Title: rbcL – ribulose-bisphosphate carboxylase in Haloferax volcanii

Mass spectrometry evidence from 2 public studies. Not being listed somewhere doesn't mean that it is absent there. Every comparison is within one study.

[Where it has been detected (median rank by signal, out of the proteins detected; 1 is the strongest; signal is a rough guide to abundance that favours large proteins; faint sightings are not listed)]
cultured cells  #490 of 2200 (1 study)

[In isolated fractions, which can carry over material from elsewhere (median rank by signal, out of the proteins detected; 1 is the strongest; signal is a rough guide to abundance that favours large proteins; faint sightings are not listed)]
cultured cells, soluble fraction  #340 of 2200 (1 study)
cultured cells, membranes  #600 of 2200 (1 study)